== ATG5 (Autophagy protein 5) in Sus scrofa ==

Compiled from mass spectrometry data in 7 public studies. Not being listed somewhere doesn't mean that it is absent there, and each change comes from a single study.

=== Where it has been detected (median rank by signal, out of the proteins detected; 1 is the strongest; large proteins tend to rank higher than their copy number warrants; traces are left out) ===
* duodenum	rank 1700 of 3500 (1 study)
* lung	rank 2800 of 6100 (1 study)
* caudate nucleus	rank 3400 of 5100 (1 study)
* pancreas	rank 3800 of 6500 (2 studies, 3600 to 4000)
* pancreatic ductal organoids	rank 4700 of 8300 (1 study)
* pituitary gland	rank 4300 of 6400 (1 study)